Title: CLPX Caseinolytic mitochondrial matrix peptidase chaperone subunit in Chlorocebus sabaeus [A0A0D9RK02]

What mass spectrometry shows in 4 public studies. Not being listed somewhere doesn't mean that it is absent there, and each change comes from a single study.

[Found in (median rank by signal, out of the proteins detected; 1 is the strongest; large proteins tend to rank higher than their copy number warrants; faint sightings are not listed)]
- COS-7 cells: no. 790 of 7900 (1 study)
- Vero E6 cells: no. 1200 of 5100 (2 studies, 620 to 1800)
- Vero E6 cells (Chlorocebus sabaeus with Severe acute respiratory syndrome coronavirus 2): no. 1500 of 4400 (3 studies, 890 to 2000)